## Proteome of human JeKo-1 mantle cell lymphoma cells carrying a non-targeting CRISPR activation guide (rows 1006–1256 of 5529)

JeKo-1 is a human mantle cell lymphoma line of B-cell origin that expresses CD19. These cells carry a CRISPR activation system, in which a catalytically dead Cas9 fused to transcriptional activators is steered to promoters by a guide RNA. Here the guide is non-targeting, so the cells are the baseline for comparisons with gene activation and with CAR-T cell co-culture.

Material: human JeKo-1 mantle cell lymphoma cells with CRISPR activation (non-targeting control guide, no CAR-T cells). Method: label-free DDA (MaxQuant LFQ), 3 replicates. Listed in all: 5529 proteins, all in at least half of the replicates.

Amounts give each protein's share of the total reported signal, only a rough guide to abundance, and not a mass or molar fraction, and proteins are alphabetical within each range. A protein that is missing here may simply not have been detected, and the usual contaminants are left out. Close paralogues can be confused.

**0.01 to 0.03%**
* ABHD10 – Palmitoyl-protein thioesterase ABHD10, mitochondrial [Q9NUJ1]
* ACADVL – Very long-chain specific acyl-CoA dehydrogenase, mitochondrial [P49748]
* ACO1 – Cytoplasmic aconitate hydratase [P21399]
* ACSL3 – Fatty acid CoA ligase Acsl3 [O95573]
* ACTL6A – Actin-like protein 6A [O96019]
* AFDN – Afadin [P55196]
* AHNAK – Neuroblast differentiation-associated protein AHNAK [Q09666]
* ALDH16A1 – Aldehyde dehydrogenase family 16 member A1 [Q8IZ83]
* ALDH2 – Aldehyde dehydrogenase, mitochondrial [P05091]
* ANP32E – Acidic leucine-rich nuclear phosphoprotein 32 family member E [Q9BTT0]
* AP2A1 – AP-2 complex subunit alpha-1 [O95782]
* AP3D1 – AP-3 complex subunit delta-1 [O14617]
* AQR – RNA helicase aquarius [O60306]
* ARFIP1 – Arfaptin-1 [P53367]
* ARGLU1 – Arginine and glutamate-rich protein 1 [Q9NWB6]
* ARHGAP17 – Rho GTPase-activating protein 17 [Q68EM7]
* ARHGEF1 – Rho guanine nucleotide exchange factor 1 [Q92888]
* ARL3 – ADP-ribosylation factor-like protein 3 [P36405]
* ARPC1B – Actin-related protein 2/3 complex subunit 1B [O15143]
* ARPC5 – Actin-related protein 2/3 complex subunit 5 [O15511]
* ARPC5L – Actin-related protein 2/3 complex subunit 5-like protein [Q9BPX5]
* ATM – Serine-protein kinase ATM [Q13315]
* ATP2A2 – Sarcoplasmic/endoplasmic reticulum calcium ATPase 2 [P16615]
* ATP5F1D – ATP synthase F(1) complex subunit delta, mitochondrial [P30049]
* ATP5PF – ATP synthase peripheral stalk subunit F6, mitochondrial [P18859]
* ATP6V1A – V-type proton ATPase catalytic subunit A [P38606]
* ATP6V1B2 – V-type proton ATPase subunit B, brain isoform [P21281]
* ATXN10 – Ataxin-10 [Q9UBB4]
* BCAS2 – Pre-mRNA-splicing factor SPF27 [O75934]
* BCAT1 – Branched-chain-amino-acid aminotransferase, cytosolic [P54687]
* BLVRB – Flavin reductase (NADPH) [P30043]
* BZW1 – eIF5-mimic protein 2 [Q7L1Q6]
* CAB39 – Calcium-binding protein 39 [Q9Y376]
* CAMK2D – Calcium/calmodulin-dependent protein kinase type II subunit delta [Q13557]
* CAPNS1 – Calpain small subunit 1 [P04632]
* CASP1 – Caspase-1 [P29466]
* CBR1 – Carbonyl reductase [NADPH] 1 [P16152]
* CBX5 – Chromobox protein homolog 5 [P45973]
* CD2AP – CD2-associated protein [Q9Y5K6]
* CD74 – HLA class II histocompatibility antigen gamma chain [P04233]
* CDKN2AIP – CDKN2A-interacting protein [Q9NXV6]
* CDV3 – Protein CDV3 homolog [Q9UKY7]
* CLIC4 – Chloride intracellular channel protein 4 [Q9Y696]
* CLNS1A – Methylosome subunit pICln [P54105]
* CLUH – Clustered mitochondria protein homolog [A0A494C0R8]
* CNN2 – Calponin-2 [Q99439]
* CNOT1 – CCR4-NOT transcription complex subunit 1 [A5YKK6]
* CNP – 2',3'-cyclic-nucleotide 3'-phosphodiesterase [P09543]
* COPE – Coatomer subunit epsilon [O14579]
* CPSF3 – Cleavage and polyadenylation specificity factor subunit 3 [Q9UKF6]
* CSNK2A2 – Casein kinase II subunit alpha' [P19784]
* CSTF3 – Cleavage stimulation factor subunit 3 [Q12996]
* CUL1 – Cullin-1 [Q13616]
* CYC1 – Cytochrome c1, heme protein, mitochondrial [P08574]
* DCTPP1 – dCTP pyrophosphatase 1 [Q9H773]
* DDX10 – Probable ATP-dependent RNA helicase DDX10 [Q13206]
* DDX50 – ATP-dependent RNA helicase DDX50 [Q9BQ39]
* DDX54 – ATP-dependent RNA helicase DDX54 [Q8TDD1]
* DIABLO – Diablo IAP-binding mitochondrial protein [Q9NR28]
* DNAAF5 – Dynein axonemal assembly factor 5 [Q86Y56]
* DNM1L – Dynamin-1-like protein [O00429]
* DOCK8 – Dedicator of cytokinesis protein 8 [Q8NF50]
* DOK3 – Docking protein 3 [Q7L591]
* DPY30 – Protein dpy-30 homolog [Q9C005]
* DSTN – Destrin [P60981]
* DYNC1LI1 – Cytoplasmic dynein 1 light intermediate chain 1 [Q9Y6G9]
* EBNA1BP2 – Probable rRNA-processing protein EBP2 [Q99848]
* EDC3 – Enhancer of mRNA-decapping protein 3 [Q96F86]
* EDF1 – Endothelial differentiation-related factor 1 [O60869]
* EEFSEC – Selenocysteine-specific elongation factor [P57772]
* EFHD2 – EF-hand domain-containing protein D2 [Q96C19]
* EIF2AK2 – Interferon-induced, double-stranded RNA-activated protein kinase [P19525]
* EIF4A2 – Eukaryotic initiation factor 4A-II [Q14240]
* EIF4E – Eukaryotic translation initiation factor 4E [P06730]
* ELMO1 – Engulfment and cell motility protein 1 [Q92556]
* ELP1 – Elongator complex protein 1 [O95163]
* EMG1 – Ribosomal RNA small subunit methyltransferase NEP1 [Q92979]
* ERP29 – Endoplasmic reticulum resident protein 29 [P30040]
* ETFB – Electron transfer flavoprotein subunit beta [P38117]
* EXOSC10 – Exosome complex component 10 [Q01780]
* FMNL1 – Formin-like protein 1 [O95466]
* FXR1 – RNA-binding protein FXR1 [P51114]
* GAPVD1 – GTPase-activating protein and VPS9 domain-containing protein 1 [Q14C86]
* GAR1 – H/ACA ribonucleoprotein complex subunit 1 [Q9NY12]
* GET3 – ATPase GET3 [O43681]
* GLRX – Glutaredoxin-1 [P35754]
* GPS1 – COP9 signalosome complex subunit 1 [Q13098]
* GTF2F1 – General transcription factor IIF subunit 1 [P35269]
* H2AC18/H2AC20 – Histone H2A type 2-A [Q6FI13]
* HDLBP – Vigilin [Q00341]
* HGS – Hepatocyte growth factor-regulated tyrosine kinase substrate [O14964]
* HLA-DRA – HLA class II histocompatibility antigen, DR alpha chain [P01903]
* HP1BP3 – Heterochromatin protein 1-binding protein 3 [Q5SSJ5]
* HPRT1 – Hypoxanthine-guanine phosphoribosyltransferase [P00492]
* IARS2 – Isoleucine--tRNA ligase, mitochondrial [Q9NSE4]
* IDH3B – Isocitrate dehydrogenase [NAD] subunit beta, mitochondrial [O43837]
* ILKAP – Integrin-linked kinase-associated serine/threonine phosphatase 2C [Q9H0C8]
* IPO9 – Importin-9 [Q96P70]
* IRAG2 – Inositol 1,4,5-triphosphate receptor associated 2 [Q12912]
* IVD – Isovaleryl-CoA dehydrogenase, mitochondrial [P26440]
* JPT1 – Jupiter microtubule associated homolog 1 [Q9UK76]
* KDM1A – Lysine-specific histone demethylase 1A [O60341]
* KIF11 – Kinesin-like protein KIF11 [P52732]
* LAMP1 – Lysosome-associated membrane glycoprotein 1 [P11279]
* LETM1 – Mitochondrial proton/calcium exchanger protein [O95202]
* LPXN – Leupaxin [O60711]
* LSM6 – U6 snRNA-associated Sm-like protein LSm6 [P62312]
* LUC7L3 – Luc7-like protein 3 [O95232]
* MAD2L1 – Mitotic spindle assembly checkpoint protein MAD2A [Q13257]
* MCTS1/MCTS2 – Malignant T-cell-amplified sequence 1 [Q9ULC4]
* MDN1 – Midasin [Q9NU22]
* MKI67 – Proliferation marker protein Ki-67 [P46013]
* MRI1 – Methylthioribose-1-phosphate isomerase [Q9BV20]
* MRPL13 – Large ribosomal subunit protein uL13m [Q9BYD1]
* MRTO4 – mRNA turnover protein 4 homolog [Q9UKD2]
* MS4A1 – B-lymphocyte antigen CD20 [P11836]
* MT-CO2 – Cytochrome c oxidase subunit 2 [P00403]
* MTAP – S-methyl-5'-thioadenosine phosphorylase [Q13126]
* MTCH2 – Mitochondrial carrier homolog 2 [Q9Y6C9]
* MYL12A/MYL12B/MYL9 – Myosin regulatory light chain 12A [P19105]
* NAXE – NAD(P)H-hydrate epimerase [Q8NCW5]
* NDUFS1 – NADH-ubiquinone oxidoreductase 75 kDa subunit, mitochondrial [P28331]
* NEK9 – Serine/threonine-protein kinase Nek9 [Q8TD19]
* NIFK – MKI67 FHA domain-interacting nucleolar phosphoprotein [Q9BYG3]
* NIT1 – Deaminated glutathione amidase [Q86X76]
* NMT1 – Glycylpeptide N-tetradecanoyltransferase 1 [P30419]
* NOC3L – Nucleolar complex protein 3 homolog [Q8WTT2]
* NOL11 – Nucleolar protein 11 [Q9H8H0]
* NOL6 – Nucleolar protein 6 [Q9H6R4]
* NOP14 – Nucleolar protein 14 [P78316]
* NOSIP – Nitric oxide synthase-interacting protein [Q9Y314]
* NPLOC4 – Nuclear protein localization protein 4 homolog [Q8TAT6]
* NPM3 – Nucleoplasmin-3 [O75607]
* NSUN5 – 28S rRNA (cytosine-C(5))-methyltransferase [Q96P11]
* NT5C2 – Cytosolic purine 5'-nucleotidase [P49902]
* NUP133 – Nuclear pore complex protein Nup133 [Q8WUM0]
* OPA1 – Dynamin-like GTPase OPA1, mitochondrial [O60313]
* OSBPL8 – Oxysterol-binding protein-related protein 8 [Q9BZF1]
* PAFAH1B1 – Platelet-activating factor acetylhydrolase IB subunit beta [P43034]
* PCNP – PEST proteolytic signal-containing nuclear protein [Q8WW12]
* PDAP1 – 28 kDa heat- and acid-stable phosphoprotein [Q13442]
* PDCD5 – Programmed cell death protein 5 [O14737]
* PDHB – Pyruvate dehydrogenase E1 component subunit beta, mitochondrial [P11177]
* PGLS – 6-phosphogluconolactonase [O95336]
* PIN1 – Peptidyl-prolyl cis-trans isomerase NIMA-interacting 1 [Q13526]
* PITRM1 – Presequence protease, mitochondrial [Q5JRX3]
* PLAA – Phospholipase A-2-activating protein [Q9Y263]
* PMPCA – Mitochondrial-processing peptidase subunit alpha [Q10713]
* POLDIP3 – Polymerase delta-interacting protein 3 [Q9BY77]
* POLR2A – DNA-directed RNA polymerase II subunit RPB1 [P24928]
* PPA2 – Inorganic pyrophosphatase 2, mitochondrial [Q9H2U2]
* PPP1CB – Serine/threonine-protein phosphatase PP1-beta catalytic subunit [P62140]
* PPP1R7 – Protein phosphatase 1 regulatory subunit 7 [Q15435]
* PPP2R1B – Serine/threonine-protein phosphatase 2A 65 kDa regulatory subunit A beta isoform [P30154]
* PPP6R3 – Serine/threonine-protein phosphatase 6 regulatory subunit 3 [Q5H9R7]
* PRDX4 – Peroxiredoxin-4 [Q13162]
* PREP – Prolyl endopeptidase [P48147]
* PRPF3 – U4/U6 small nuclear ribonucleoprotein Prp3 [O43395]
* PRPS2 – Ribose-phosphate pyrophosphokinase 2 [P11908]
* PSIP1 – PC4 and SFRS1-interacting protein [O75475]
* PSMB4 – Proteasome subunit beta type-4 [P28070]
* PSMB6 – Proteasome subunit beta type-6 [P28072]
* PSMD14 – 26S proteasome non-ATPase regulatory subunit 14 [O00487]
* PSME3IP1 – PSME3-interacting protein [Q9GZU8]
* PTPA – Serine/threonine-protein phosphatase 2A activator [Q15257]
* PTPN11 – Tyrosine-protein phosphatase non-receptor type 11 [Q06124]
* PUS7 – Pseudouridylate synthase 7 homolog [Q96PZ0]
* PWP2 – Periodic tryptophan protein 2 homolog [Q15269]
* PYCR2 – Pyrroline-5-carboxylate reductase 2 [Q96C36]
* PYGB – Glycogen phosphorylase, brain form [P11216]
* RAB3GAP2 – Rab3 GTPase-activating protein non-catalytic subunit [Q9H2M9]
* RAD21 – Double-strand-break repair protein rad21 homolog [O60216]
* RAE1 – mRNA export factor RAE1 [P78406]
* RAP1B/RAP1BL – Ras-related protein Rap-1b [P61224]
* RAP1GDS1 – Rap1 GTPase-GDP dissociation stimulator 1 [P52306]
* RBM26 – RNA-binding protein 26 [Q5T8P6]
* RECQL – ATP-dependent DNA helicase Q1 [P46063]
* RENBP – N-acylglucosamine 2-epimerase [P51606]
* RFC2 – Replication factor C subunit 2 [P35250]
* RFC3 – Replication factor C subunit 3 [P40938]
* RFC4 – Replication factor C subunit 4 [P35249]
* RFC5 – Replication factor C subunit 5 [P40937]
* RMC1 – Regulator of MON1-CCZ1 complex [Q96DM3]
* RNF20 – E3 ubiquitin-protein ligase BRE1A [Q5VTR2]
* RO60 – RNA-binding protein RO60 [P10155]
* RPA3 – Replication protein A 14 kDa subunit [P35244]
* RPN2 – Dolichyl-diphosphooligosaccharide--protein glycosyltransferase subunit 2 [P04844]
* RPS29 – Small ribosomal subunit protein uS14 [P62273]
* RPS6KA3 – Ribosomal protein S6 kinase alpha-3 [P51812]
* RRP1B – Ribosomal RNA processing protein 1 homolog B [Q14684]
* RRP9 – U3 small nucleolar RNA-interacting protein 2 [O43818]
* RSF1 – Remodeling and spacing factor 1 [Q96T23]
* RTTN – Rotatin [Q86VV8]
* S100A4 – Protein S100-A4 [P26447]
* SAP18 – Histone deacetylase complex subunit SAP18 [O00422]
* SART1 – U4/U6.U5 tri-snRNP-associated protein 1 [O43290]
* SASH3 – SAM and SH3 domain-containing protein 3 [O75995]
* SBDS – Ribosome maturation protein SBDS [Q9Y3A5]
* SEC13 – Protein SEC13 homolog [P55735]
* SEC23B – Protein transport protein Sec23B [Q15437]
* SEC23IP – SEC23-interacting protein [Q9Y6Y8]
* SH3BGRL – Adapter SH3BGRL [O75368]
* SH3GLB2 – Endophilin-B2 [Q9NR46]
* SLC25A11 – Mitochondrial 2-oxoglutarate/malate carrier protein [Q02978]
* SLC25A4 – ADP/ATP translocase 1 [P12235]
* SMARCC2 – SWI/SNF complex subunit SMARCC2 [Q8TAQ2]
* SMARCD2 – SWI/SNF-related matrix-associated actin-dependent regulator of chromatin subfamily D member 2 [Q92925]
* SNRPGP15/SNRPG – Putative small nuclear ribonucleoprotein G-like protein 15 [A8MWD9]
* SNW1 – SNW domain-containing protein 1 [Q13573]
* SNX1 – Sorting nexin-1 [Q13596]
* SNX5 – Sorting nexin-5 [Q9Y5X3]
* SON – Protein SON [P18583]
* SPAG9 – C-Jun-amino-terminal kinase-interacting protein 4 [O60271]
* SRI – Sorcin [P30626]
* STAG2 – Cohesin subunit SA-2 [Q8N3U4]
* STK4 – Serine/threonine-protein kinase 4 [Q13043]
* STX7 – Syntaxin-7 [O15400]
* SUPT5H – Transcription elongation factor SPT5 [O00267]
* SUPT6H – Transcription elongation factor SPT6 [Q7KZ85]
* SYMPK – Symplekin [Q92797]
* TBL1XR1 – F-box-like/WD repeat-containing protein TBL1XR1 [Q9BZK7]
* TERF2IP – Telomeric repeat-binding factor 2-interacting protein 1 [Q9NYB0]
* TIAL1 – Nucleolysin TIAR [Q01085]
* TIMM13 – Mitochondrial import inner membrane translocase subunit Tim13 [Q9Y5L4]
* TMOD3 – Tropomodulin-3 [Q9NYL9]
* TOP2A – DNA topoisomerase 2-alpha [P11388]
* TPM4 – Tropomyosin alpha-4 chain [P67936]
* TSFM – Elongation factor Ts, mitochondrial [P43897]
* TUBA4A – Tubulin alpha-4A chain [P68366]
* TUBB4A – Tubulin beta-4A chain [P04350]
* TUBB8 – Tubulin beta-8 chain [Q3ZCM7]
* UBA3 – NEDD8-activating enzyme E1 catalytic subunit [Q8TBC4]
* UBE2K – Ubiquitin-conjugating enzyme E2 K [P61086]
* UBE2L3/UBE2L5 – Ubiquitin-conjugating enzyme E2 L3 [P68036]
* UBQLN1 – Ubiquilin-1 [Q9UMX0]
* UBXN1 – UBX domain-containing protein 1 [Q04323]
* UCHL1 – Ubiquitin carboxyl-terminal hydrolase isozyme L1 [P09936]
* UCHL3 – Ubiquitin carboxyl-terminal hydrolase isozyme L3 [P15374]
* UFC1 – Ubiquitin-fold modifier-conjugating enzyme 1 [Q9Y3C8]
* USP10 – Ubiquitin carboxyl-terminal hydrolase 10 [Q14694]
* UTP15 – U3 small nucleolar RNA-associated protein 15 homolog [Q8TED0]
* UTP18 – U3 small nucleolar RNA-associated protein 18 homolog [Q9Y5J1]
* UTP4 – U3 small nucleolar RNA-associated protein 4 homolog [Q969X6]
* VDAC3 – Non-selective voltage-gated ion channel VDAC3 [Q9Y277]
* VPS4B – Vacuolar protein sorting-associated protein 4B [O75351]
* WDR77 – Methylosome protein WDR77 [Q9BQA1]
* XAB2 – Pre-mRNA-splicing factor SYF1 [Q9HCS7]
* YTHDF2 – YTH domain-containing family protein 2 [Q9Y5A9]
* YWHAH – 14-3-3 protein eta [Q04917]
* ZNF512 – Zinc finger protein 512 [Q96ME7]
* ZNF598 – E3 ubiquitin-protein ligase ZNF598 [Q86UK7]